ATE1 (Arginyl-tRNA--protein transferase 1), Sus scrofa [A0A287BP37]

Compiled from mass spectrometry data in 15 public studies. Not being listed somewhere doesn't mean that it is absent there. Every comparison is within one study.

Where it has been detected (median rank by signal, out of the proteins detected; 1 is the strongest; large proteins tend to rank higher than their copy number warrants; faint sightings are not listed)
• heart — #840 of 2400 (1 study)
• pituitary gland — #1700 of 6400 (1 study)
• kidney — #1500 of 3300 (1 study)
• granulosa cells — #2000 of 4300 (1 study)
• endometrium — #2500 of 5100 (1 study)
• heart left ventricle — #2200 of 3500 (1 study)
• left ventricle — #2700 of 5000 (1 study)
• lung — #2500 of 4200 (2 studies, 1600 to 3500)
• left atrium — #2800 of 5200 (1 study)
• ileum — #2300 of 3300 (1 study)
• right ventricle — #2800 of 5000 (1 study)
• right atrium — #3000 of 5200 (1 study)
• lung — #3100 of 4600 (1 study)
• longissimus dorsi muscle — #3300 of 5100 (1 study)
• anterior pituitary cells — #3900 of 6400 (1 study)
• pancreas — #4100 of 6900 (1 study)
• pancreatic ductal organoids — #4600 of 8300 (1 study)